**Mus musculus Cers1 Ceramide synthase 1**

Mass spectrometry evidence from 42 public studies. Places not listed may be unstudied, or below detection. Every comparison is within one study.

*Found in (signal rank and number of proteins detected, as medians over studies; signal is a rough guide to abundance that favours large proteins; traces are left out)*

  primary neurons [#880 of 9200 (1 study)]
  dentate gyrus [#1800 of 4700 (1 study)]
  cortex [#2500 of 6700 (1 study)]
  spinal cord stem cell cultures [#2900 of 7700 (1 study)]
  hippocampal neurons [#2900 of 8000 (1 study)]
  cerebral cortex [#2800 of 7000 (3 studies, 2300 to 3600)]
  hippocampus [#3000 of 6700 (12 studies, middle half 2700 to 3400)]
  cerebellum [#2600 of 4700 (2 studies, 1900 to 3300)]
  cortical neurons [#3100 of 6500 (4 studies, 1900 to 4200)]
  mixed forebrain culture [#2200 of 3300 (1 study)]
  brain [#3300 of 6900 (9 studies, middle half 2700 to 3600)]
  hypothalamus [#3600 of 7100 (2 studies, 2400 to 4700)]
  dorsal root ganglion [#4100 of 8800 (2 studies, 3900 to 4200)]
  brainstem [#3100 of 5000 (2 studies, 2200 to 4100)]
  prefrontal cortex [#3800 of 6400 (1 study)]
  spinal cord [#3500 of 5300 (2 studies, 2300 to 4800)]
  skeletal muscle [#4000 of 6600 (2 studies, 2600 to 5400)]

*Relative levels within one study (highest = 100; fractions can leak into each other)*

  fractions of neural stem cells: nucleus 100, whole 29, cytosol 20

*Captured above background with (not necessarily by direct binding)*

  Advillin-Cre TurboID vs Cre-negative control, both given biotin water, in streptavidin pull-downs from L3-L5 dorsal root ganglia of adult mice fed biotin water: quantified only in TurboID neurons (n=8)
  PSD95 intrabody-TurboID vs control TurboID, wild-type mice, 6 months, in biotinylated proteins captured from hippocampal CA1 pyramidal neurons of mice: 2.5-fold (n=4)
  PSD-targeted TurboID vs no TurboID, in streptavidin pull-downs from somatosensory cortex of Tlx3-Cre mice (layer 5 IT neurons): quantified only in Tlx3 PSD (n=2)

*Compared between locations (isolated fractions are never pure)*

  isolated brain endothelial cells vs full brain tissue, in Mus musculus: 2.7-fold lower (n=4)
  nucleus vs whole cell input, in mouse neural stem cells: 3.5-fold higher (n=4)
  nucleus vs cytosol, in mouse neural stem cells: 4.9-fold higher (n=4)